PE 44:2

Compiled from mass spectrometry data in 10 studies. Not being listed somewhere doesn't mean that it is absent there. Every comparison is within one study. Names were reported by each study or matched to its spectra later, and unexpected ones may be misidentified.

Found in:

• sciatic nerve (Mus musculus) — 3 studies
• blood plasma (Mus musculus) — 2 studies
• kidney (Mus musculus) — 2 studies
• whole body (Haemonchus contortus) — 1 study
• Huh7 cells (Homo sapiens) — 1 study
• 22Rv1 cells (Homo sapiens) — 1 study
• retina (Mus musculus) — 1 study
• dorsal root ganglion (Mus musculus) — 1 study
• spinal cord (Mus musculus) — 1 study
• liver (Mus musculus) — 1 study
• distal colon (Rattus norvegicus) — 1 study

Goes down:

• Cre-positive (Myrf loss) vs Cre-negative, 18 weeks after tamoxifen, in spinal cord of Plp1-iCKO-Myrf mice: 2x (n=8)